Title: Gasterosteus aculeatus G3NGS3 (Apolipoprotein C-I)

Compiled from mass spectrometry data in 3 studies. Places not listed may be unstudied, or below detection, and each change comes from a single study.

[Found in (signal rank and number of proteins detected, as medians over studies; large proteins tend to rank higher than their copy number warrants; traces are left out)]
- body cavity fluid; #25 of 150 (1 study)
- body cavity fluid (Gasterosteus aculeatus with Schistocephalus solidus); #30 of 180 (1 study)
- gill; #210 of 1200 (1 study)
- liver; #240 of 710 (1 study)